Proteome of untreated rat NR8383 alveolar macrophage cells (rows 1–272 of 5998)

NR8383 is a cell line derived from rat alveolar macrophages, the phagocytes that patrol the lung airspaces. These untreated cells served as the baseline for a study of the bacterial peptide iE-DAP, which activates the intracellular sensor NOD1. Whole-cell protein was measured by label-free data-independent (SWATH) mass spectrometry.

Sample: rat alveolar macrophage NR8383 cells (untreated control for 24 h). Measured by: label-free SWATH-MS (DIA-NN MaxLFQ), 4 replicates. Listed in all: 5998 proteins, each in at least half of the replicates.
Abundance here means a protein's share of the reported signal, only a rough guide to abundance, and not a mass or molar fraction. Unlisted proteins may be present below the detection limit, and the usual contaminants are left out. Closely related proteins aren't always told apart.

Actin, cytoplasmic 2 (Actg1) [P63259]: 1.1%; Glyceraldehyde-3-phosphate dehydrogenase (Gapdh) [P04797]: 1.1%; Vimentin (Vim) [P31000]: 0.75%; AHNAK nucleoprotein (Ahnak) [A0A0G2JUA5]: 0.7%; Histone H2B type 1-A (H2bc1) [Q00729]: 0.67%; Histone H3.3 (H3-3b) [P84245]: 0.64%; Fructose-bisphosphate aldolase A (Aldoa) [P05065]: 0.61%; Histone H4 (H4c2) [P62804]: 0.59%; Elongation factor 1-alpha 1 (Eef1a1) [P62630]: 0.59%; Peroxiredoxin-5, mitochondrial (Prdx5) [Q9R063]: 0.58%; Histone H2B (ENSRNOG00000064540) [A0A8I5ZLH6]: 0.57%; Thioredoxin (Txn) [P11232]: 0.54%; Aldo-keto reductase family 1, member B8 (Akr1b10) [Q6AY99]: 0.53%; Lymphocyte cytosolic protein 1 (Lcp1) [Q5XI38]: 0.53%; Pyruvate kinase PKM (Pkm) [P11980]: 0.52%; Heat shock cognate 71 kDa protein (Hspa8) [P63018]: 0.49%; Peptidyl-prolyl cis-trans isomerase A (Ppia) [P10111]: 0.49%; Alpha-enolase (Eno1) [P04764]: 0.48%; L-lactate dehydrogenase A chain (Ldha) [P04642]: 0.46%; Endoplasmic reticulum chaperone BiP (Hspa5) [P06761]: 0.45%; Annexin A1 (Anxa1) [P07150]: 0.44%; Histone H1.4 (H1-4) [P15865]: 0.43%; Peroxiredoxin-4 (Prdx4) [Q9Z0V5]: 0.42%; Synaptic vesicle membrane protein VAT-1 homolog (Vat1) [Q3MIE4]: 0.41%; Annexin A5 (Anxa5) [P14668]: 0.41%; Rho GDP-dissociation inhibitor 1 (Arhgdia) [Q5XI73]: 0.41%.
Similar to Aldo-keto reductase family 1, member B8 (AC094647.1) [A0A8I6GHZ0]: 0.41%; Macrophage-capping protein (Capg) [Q6AYC4]: 0.41%; Superoxide dismutase [Mn], mitochondrial (Sod2) [P07895]: 0.4%; Cathepsin D (Ctsd) [P24268]: 0.4%; ADP/ATP translocase 1 (Slc25a4) [Q05962]: 0.39%; Peroxiredoxin-1 (Prdx1l1) [A0A0G2K3Z9]: 0.39%; Plastin-3 (Pls3) [Q63598]: 0.38%; Glyceraldehyde-3-phosphate dehydrogenase (AABR07030729.1) [A0A0G2K7M1]: 0.38%; Annexin A2 (Anxa2) [Q07936]: 0.37%; Glyceraldehyde 3-phosphate dehydrogenase NAD(P) binding domain-containing protein (ENSRNOG00000069655) [A0A8I6AD02]: 0.36%; Transketolase (Tkt) [P50137]: 0.36%; Galectin-3 (Lgals3) [P08699]: 0.36%; GM2 ganglioside activator (Gm2a) [A0A8I6A5G9]: 0.35%; Heat shock protein HSP 90-beta (Hsp90ab1) [P34058]: 0.35%; 14-3-3 protein epsilon (Ywhae) [P62260]: 0.34%; Tubulin alpha-1C chain (Tuba1c) [Q6AYZ1]: 0.34%; Transforming protein RhoA (Rhoa) [P61589]: 0.33%; 6-phosphogluconate dehydrogenase, decarboxylating (Pgd) [P85968]: 0.33%; Histone H2A.J (H2aj/H2ac25) [A9UMV8]: 0.32%; Ubiquitin-ribosomal protein eS31 fusion protein (Rps27a) [P62982]: 0.32%; Phosphoglycerate kinase 1 (Pgk1) [P16617]: 0.31%; GTP-binding nuclear protein Ran (Ran) [P62828]: 0.3%; ATP synthase F(1) complex subunit alpha, mitochondrial (Atp5f1a) [P15999]: 0.3%; Nucleoside diphosphate kinase B (Nme2) [P19804]: 0.29%; Pyruvate kinase (LOC100362738) [M0RD14]: 0.27%; Profilin-1 (Pfn1) [P62963]: 0.26%.
Prosaposin (Psap) [P10960]: 0.26%; ATP synthase F(1) complex catalytic subunit beta, mitochondrial (Atp5f1b) [P10719]: 0.26%; Aldo-keto reductase family 1 member B1 (Akr1b1) [P07943]: 0.25%; Triosephosphate isomerase (Tpi1) [P48500]: 0.25%; Malate dehydrogenase, cytoplasmic (Mdh1) [O88989]: 0.25%; Ferritin heavy chain (Fth1) [P19132]: 0.25%; Cofilin-1 (Cfl1) [P45592]: 0.25%; 14-3-3 protein zeta/delta (Ywhaz) [P63102]: 0.25%; ADP/ATP translocase 2 (Slc25a5) [Q09073]: 0.24%; Moesin (Msn) [O35763]: 0.24%; Prelamin-A/C (Lmna) [P48679]: 0.24%; Ras-related protein Rab-35 (Rab35) [Q5U316]: 0.24%; Actin, alpha skeletal muscle (Acta1) [P68136]: 0.23%; Cell division control protein 42 homolog (Cdc42) [Q8CFN2]: 0.23%; Protein disulfide-isomerase (P4hb) [P04785]: 0.22%; Annexin A4 (Anxa4) [P55260]: 0.22%; Cathepsin B (Ctsb) [P00787]: 0.22%; Tubulin beta-4B chain (Tubb4b) [Q6P9T8]: 0.22%; Tubulin alpha-4A chain (Tuba4a) [Q5XIF6]: 0.22%; Glucose-6-phosphate 1-dehydrogenase (G6pdx) [P05370]: 0.22%; Cystatin-B (Cstb) [P01041]: 0.21%; Dipeptidyl peptidase 1 (Ctsc) [P80067]: 0.2%; Cathepsin Z (Ctsz) [Q9R1T3]: 0.2%; Heterogeneous nuclear ribonucleoproteins A2/B1 (Hnrnpa2b1) [A7VJC2]: 0.2%; Lysozyme C-1 (Lyz1) [P00697]: 0.2%; 26S proteasome non-ATPase regulatory subunit 9 (Psmd9) [Q9WTV5]: 0.19%.
Filamin A (Flna) [A0A8I5ZV49]: 0.19%; Cd68 molecule (Cd68) [A0A8I5ZPU9]: 0.19%; Superoxide dismutase [Cu-Zn] (Sod1) [P07632]: 0.19%; Platelet glycoprotein 4 (Cd36) [Q07969]: 0.19%; Elongation factor 2 (Eef2) [P05197]: 0.19%; Histone H2A (H2ax) [D3ZXP3]: 0.18%; Small ribosomal subunit protein eS1 (Rps3a) [P49242]: 0.18%; ADP/ATP translocase (Slc25a5-ps9) [A0A8I6A075]: 0.18%; Small ribosomal subunit protein uS7 (Rps5) [P24050]: 0.18%; Large ribosomal subunit protein uL4 (Rpl4) [P50878]: 0.18%; Eukaryotic initiation factor 4A-III (Eif4a3) [Q3B8Q2]: 0.18%; Transaldolase (Taldo1) [Q9EQS0]: 0.18%; Small ribosomal subunit protein uS5 (Rps2) [P27952]: 0.18%; Isocitrate dehydrogenase [NADP], mitochondrial (Idh2) [P56574]: 0.18%; Proteoglycan 4 (Prg4) [A0A8I6A1N7]: 0.18%; Transmembrane glycoprotein NMB (Gpnmb) [Q6P7C7]: 0.18%; Large ribosomal subunit protein uL1 (Rpl10a) [P62907]: 0.18%; Ras-related C3 botulinum toxin substrate 1 (Rac1) [Q6RUV5]: 0.17%; Gelsolin (Gsn) [Q68FP1]: 0.17%; Eukaryotic translation initiation factor 5A-1 (Eif5a) [Q3T1J1]: 0.17%; Ab2-073 (Rpl7-ps3) [Q7TP62]: 0.17%; Small ribosomal subunit protein uS2 (Rpsa) [P38983]: 0.17%; Small ribosomal subunit protein RACK1 (Rack1) [P63245]: 0.17%; H(+)-transporting two-sector ATPase (Atp6v1a) [A0A1W2Q641]: 0.17%; Rab GDP dissociation inhibitor beta (Gdi2) [P50399]: 0.17%; Large ribosomal subunit protein eL6 (Rpl6) [P21533]: 0.17%.
Malate dehydrogenase, mitochondrial (Mdh2) [P04636]: 0.16%; Small ribosomal subunit protein uS3 (Rps3) [P62909]: 0.16%; Large ribosomal subunit protein eL8 (Rpl7a) [P62425]: 0.16%; Aminopeptidase (Npepps) [F1M9V7]: 0.16%; Phosphoglycerate mutase 1 (Pgam1) [P25113]: 0.16%; Gamma-enolase (Eno2) [P07323]: 0.16%; Calreticulin (Calr) [P18418]: 0.15%; Rab3 GTPase-activating protein catalytic subunit (Rab3gap1) [P69735]: 0.15%; Small ribosomal subunit protein uS8 (Rps15a) [P62246]: 0.15%; Actin-related protein 2/3 complex subunit 4 (Arpc4) [A0A8I5Y5E8]: 0.15%; Heat shock protein 75 kDa, mitochondrial (Trap1) [Q5XHZ0]: 0.15%; 14-3-3 protein gamma (Ywhag) [P61983]: 0.15%; Adenylyl cyclase-associated protein 1 (Cap1) [Q08163]: 0.15%; Heterogeneous nuclear ribonucleoprotein U (Hnrnpu) [Q6IMY8]: 0.15%; Guanine nucleotide-binding protein G(I)/G(S)/G(T) subunit beta-2 (Gnb2) [P54313]: 0.15%; Ras-related protein Rab-7a (Rab7a) [P09527]: 0.15%; Large ribosomal subunit protein eL14 (Rpl14) [Q63507]: 0.15%; Clathrin heavy chain 1 (Cltc) [P11442]: 0.15%; Chloride intracellular channel protein 1 (Clic1) [Q6MG61]: 0.15%; Poly(rC) binding protein 1 (Pcbp1) [A0A8I6AH91]: 0.15%; Glutathione S-transferase P (Gstp1) [P04906]: 0.15%; CD9 antigen (Cd9) [P40241]: 0.15%; Ferritin light chain 1 (Ftl1) [P02793]: 0.15%; WD repeat-containing protein 1 (Wdr1) [Q5RKI0]: 0.14%; Fatty acid-binding protein 5 (Fabp5) [P55053]: 0.14%; Lysosome-associated membrane glycoprotein 1 (Lamp1) [P14562]: 0.14%.
Small ribosomal subunit protein uS5 C-terminal domain-containing protein (ENSRNOG00000063280) [A0A8I6ADQ7]: 0.14%; 60 kDa heat shock protein, mitochondrial (Hspd1) [P63039]: 0.14%; Coactosin-like protein (Cotl1) [B0BNA5]: 0.14%; Small ribosomal subunit protein uS4 (Rps9) [P29314]: 0.14%; Heterogeneous nuclear ribonucleoprotein K (Hnrnpk) [P61980]: 0.14%; Ras-related protein Rap-1b (Rap1b) [Q62636]: 0.14%; IQ motif containing GTPase activating protein 1 (Iqgap1) [G3V7Q7]: 0.13%; Eukaryotic initiation factor 4A-II (Eif4a2) [Q5RKI1]: 0.13%; Heat shock protein HSP 90-alpha (Hsp90aa1) [P82995]: 0.13%; Myosin-9 (Myh9) [Q62812]: 0.13%; Small ribosomal subunit protein eS4 (Rps4x) [P62703]: 0.13%; Large ribosomal subunit protein uL2 (Rpl8) [P62919]: 0.13%; Biliverdin reductase B (Blvrb) [A0A8I6AHQ8]: 0.13%; Protein disulfide-isomerase A3 (Pdia3) [P11598]: 0.13%; 14-3-3 protein eta (Ywhah) [P68511]: 0.13%; Annexin A6 (Anxa6) [P48037]: 0.13%; Cytosolic non-specific dipeptidase (Cndp2) [Q6Q0N1]: 0.13%; Leukotriene A-4 hydrolase (Lta4h) [P30349]: 0.13%; Large ribosomal subunit protein eL28 (AABR07016623.1) [D3ZEI0]: 0.13%; Stomatin (Stom) [A0A8I5ZV26]: 0.13%; Actin-related protein 2/3 complex subunit 1B (Arpc1b) [O88656]: 0.13%; Fatty acid-binding protein, adipocyte (Fabp4) [P70623]: 0.13%; Non-selective voltage-gated ion channel VDAC2 (Vdac2) [P81155]: 0.12%; Stress-70 protein, mitochondrial (Hspa9) [P48721]: 0.12%; Transitional endoplasmic reticulum ATPase (Vcp) [P46462]: 0.12%; Small ribosomal subunit protein eS7 (Rps7) [P62083]: 0.12%.
V-type proton ATPase subunit B, brain isoform (Atp6v1b2) [P62815]: 0.12%; Actin-related protein 2/3 complex subunit 2 (Arpc2) [P85970]: 0.12%; Nucleolin (Ncl) [P13383]: 0.12%; Isocitrate dehydrogenase [NADP] cytoplasmic (Idh1) [P41562]: 0.12%; Aldehyde dehydrogenase, mitochondrial (Aldh2) [P11884]: 0.12%; Lysosome-associated membrane glycoprotein 2 (Lamp2) [P17046]: 0.12%; Elongation factor 1-gamma (Eef1g) [Q68FR6]: 0.12%; Endoplasmin (Hsp90b1) [Q66HD0]: 0.12%; ATP-dependent RNA helicase (Eif4a1) [Q6P3V8]: 0.11%; Large ribosomal subunit protein uL14 (Rpl23) [P62832]: 0.11%; Large ribosomal subunit protein uL5 (Rpl11) [P62914]: 0.11%; Ras-related protein Rab-1A (Rab1A) [Q6NYB7]: 0.11%; Macrophage migration inhibitory factor (Mif) [P30904]: 0.11%; Receptor expression-enhancing protein 5 (Reep5) [B2RZ37]: 0.11%; Large ribosomal subunit protein uL30 (Rpl7) [P05426]: 0.11%; Tyrosine-protein phosphatase non-receptor type substrate 1 (Sirpa) [P97710]: 0.11%; Small ribosomal subunit protein uS13 (Rps18) [P62271]: 0.11%; Large ribosomal subunit protein eL15 (Rpl15) [P61314]: 0.11%; Tubulin beta-5 chain (Tubb5) [P69897]: 0.11%; Large ribosomal subunit protein uL6 (Rpl9) [P17077]: 0.11%; F-actin-capping protein subunit alpha-2 (Capza2) [Q3T1K5]: 0.11%; Transient receptor potential cation channel subfamily V member 2 (Trpv2) [Q9WUD2]: 0.11%; Large ribosomal subunit protein uL3 (Rpl3) [P21531]: 0.11%; Small ribosomal subunit protein uS15 (Rps13) [P62278]: 0.11%; Large ribosomal subunit protein uL10 (Rplp0) [P19945]: 0.11%; 14-3-3 protein beta/alpha (Ywhab) [P35213]: 0.11%.
Ras-related protein Rab-11A (Rab11a) [P62494]: 0.11%; Ubiquitin-like modifier-activating enzyme 1 (Uba1) [Q5U300]: 0.11%; Small ribosomal subunit protein eS8 (Rps8) [P62243]: 0.11%; Actin-related protein 3 (Actr3) [Q4V7C7]: 0.1%; Citrate synthase, mitochondrial (Cs) [Q8VHF5]: 0.1%; Prohibitin 1 (Phb1) [P67779]: 0.1%; Small ribosomal subunit protein uS11 (Rps14) [P13471]: 0.1%; Tubulin beta-2B chain (Tubb2b) [Q3KRE8]: 0.1%; Adenine phosphoribosyltransferase (Aprt) [P36972]: 0.1%; ATP synthase F(1) complex subunit delta, mitochondrial (Atp5f1d) [P35434]: 0.1%; Similar to polyubiquitin (LOC679594) [A0A8I6A1Y5]: 0.1%; AHNAK nucleoprotein (ENSRNOG00000065195) [A0A8I6AAE1]: 0.1%; Actin-related protein 2/3 complex subunit 3 (Arpc3) [B2GV73]: 0.1%; Tripeptidyl-peptidase 1 (Tpp1) [Q9EQV6]: 0.1%; Thioredoxin-dependent peroxide reductase, mitochondrial (Prdx3) [Q9Z0V6]: 0.098%; Small ribosomal subunit protein uS9 (Rps16) [P62250]: 0.098%; Non-POU domain-containing octamer-binding protein (Nono) [Q5FVM4]: 0.097%; Aldo-keto reductase family 1 member A1 (Akr1a1) [P51635]: 0.097%; Large ribosomal subunit protein eL33 (Rpl35a) [P04646]: 0.095%; Protein SET (Set) [Q63945]: 0.093%; Hexokinase-3 (Hk3) [P27926]: 0.093%; Large ribosomal subunit protein uL13 (Rpl13a) [P35427]: 0.093%; Solute carrier family 25 member 3 (Slc25a3) [P16036]: 0.093%; Actin-related protein 2 (Actr2) [Q5M7U6]: 0.091%; Ras-related protein Rab-6A (Rab6a) [Q9WVB1]: 0.091%; Peroxiredoxin-2 (Prdx2) [P35704]: 0.091%.
Proteasome activator complex subunit 1 (Psme1) [Q63797]: 0.09%; Bleomycin hydrolase (Blmh) [P70645]: 0.09%; Heterogeneous nuclear ribonucleoprotein F (Hnrnpf) [Q794E4]: 0.09%; Rho GDP dissociation inhibitor beta (Arhgdib) [A0A8I5ZXI2]: 0.089%; Alpha-actinin-4 (Actn4) [Q9QXQ0]: 0.089%; Elongation factor 1-delta (Eef1d) [Q68FR9]: 0.088%; Guanine nucleotide-binding protein subunit alpha-13 (Gna13) [Q6Q7Y5]: 0.088%; Succinate--CoA ligase [ADP/GDP-forming] subunit alpha, mitochondrial (Suclg1) [P13086]: 0.088%; Heterogeneous nuclear ribonucleoprotein D-like (Hnrnpdl) [Q3SWU3]: 0.088%; Gamma-interferon-inducible lysosomal thiol reductase (Ifi30) [Q499T2]: 0.088%; Large ribosomal subunit protein eL18 (Rpl18) [P12001]: 0.088%; NPC intracellular cholesterol transporter 2 (Npc2) [A0A8I6AWS0]: 0.087%; Aspartate aminotransferase, mitochondrial (Got2) [P00507]: 0.087%; Large ribosomal subunit protein eL30 (Rpl30) [P62890]: 0.086%; Heterogeneous nuclear ribonucleoprotein A3 (Hnrnpa3) [Q6URK4]: 0.086%; Low affinity immunoglobulin gamma Fc region receptor II (Fcgr2) [Q63203]: 0.086%; Glucose-6-phosphate isomerase (Gpi) [Q6P6V0]: 0.086%; FUS RNA binding protein (Fus) [Q5PQK2]: 0.085%; V-type proton ATPase subunit E 1 (Atp6v1e1) [Q6PCU2]: 0.085%; Vasodilator-stimulated phosphoprotein (Vasp) [F7EWC1]: 0.085%; Ribonuclease inhibitor (Rnh1) [P29315]: 0.085%; Non-selective voltage-gated ion channel VDAC1 (Vdac1) [Q9Z2L0]: 0.084%; Dihydropyrimidinase-related protein 2 (Dpysl2) [P47942]: 0.084%; F-actin-capping protein subunit beta (Capzb) [Q5XI32]: 0.083%; Heme oxygenase 2 (Hmox2) [P23711]: 0.083%; Glutamate dehydrogenase 1, mitochondrial (Glud1) [P10860]: 0.083%.
Destrin (Dstn) [Q7M0E3]: 0.082%; Aminopeptidase N (Anpep) [P15684]: 0.082%; Calnexin (Canx) [P35565]: 0.082%; Reticulon-4 (Rtn4) [Q9JK11]: 0.082%; Leucine-rich repeat-containing protein 59 (Lrrc59) [Q5RJR8]: 0.081%; Actin-related protein 2/3 complex subunit 1A (Arpc1a) [Q99PD4]: 0.08%; Large ribosomal subunit protein uL18 (Rpl5) [P09895]: 0.08%; Small ribosomal subunit protein uS10 (LOC679899) [A0A8I6AG52]: 0.08%; Staphylococcal nuclease domain-containing protein 1 (Snd1) [Q66X93]: 0.079%; 40S ribosomal protein S12 (LOC103692210) [A0A8I6G807]: 0.079%; T-complex protein 1 subunit theta (Cct8) [D4ACB8]: 0.079%; UDP-glucuronosyltransferase 1A7 (Ugt1a7) [Q64633]: 0.078%; Coronin-1B (Coro1b) [O89046]: 0.077%; ATP synthase peripheral stalk subunit OSCP, mitochondrial (Atp5po) [Q06647]: 0.077%; Ras-related protein Rab-5A (Rab5a) [M0RC99]: 0.077%; Spliceosome RNA helicase Ddx39b (Ddx39b) [Q63413]: 0.077%; Large ribosomal subunit protein eL22 (Rpl22) [P47198]: 0.075%; Dipeptidyl peptidase 2 (Dpp7) [Q9EPB1]: 0.075%; Aconitate hydratase, mitochondrial (Aco2) [Q9ER34]: 0.075%; Paired immunoglobulin-like type 2 receptor alpha-like (Pilra) [F1M5V8]: 0.075%; Proteasome subunit alpha type-1 (Psma1) [P18420]: 0.074%; Heterogeneous nuclear ribonucleoprotein A/B (Hnrnpab) [A6HE59]: 0.074%; Protein disulfide-isomerase A6 (Pdia6) [Q63081]: 0.073%; Sorcin (Sri) [A0A8I5Y9M9]: 0.073%; Large ribosomal subunit protein uL15 (Rpl27a) [P18445]: 0.073%; Large ribosomal subunit protein uL11 (Rpl12) [P23358]: 0.073%.
Small ribosomal subunit protein uS17 (Rps11) [P62282]: 0.072%; Similar to 60S ribosomal protein L4 (L1) (Rpl4-ps1) [A0A8I6ASF5]: 0.072%; High affinity immunoglobulin epsilon receptor subunit gamma (Fcer1g) [P20411]: 0.072%; Peptidyl-prolyl cis-trans isomerase FKBP1A (Fkbp1a) [Q62658]: 0.072%; Nucleophosmin (Npm1) [P13084]: 0.072%; Proteasome subunit alpha type-7 (Psma7) [P48004]: 0.071%; Major vault protein (Mvp) [Q62667]: 0.071%; Chaperonin containing TCP1 subunit 6A (Cct6a) [F7ELS2]: 0.071%; T-complex protein 1 subunit beta (Cct2) [Q5XIM9]: 0.069%; Histone H1.5 (H1-5) [D3ZBN0]: 0.069%; Guanine deaminase (Gda) [Q9WTT6]: 0.069%; Bifunctional purine biosynthesis protein ATIC (Atic) [O35567]: 0.069%.

Cytoskeletal proteins, glycolytic enzymes, histones and antioxidant peroxiredoxins and thioredoxin lead the list, as expected for a growing cultured line. Macrophage-associated proteins such as the actin-bundling L-plastin (Lcp1), macrophage-capping protein (Capg), galectin-3 and cathepsin D also rank highly.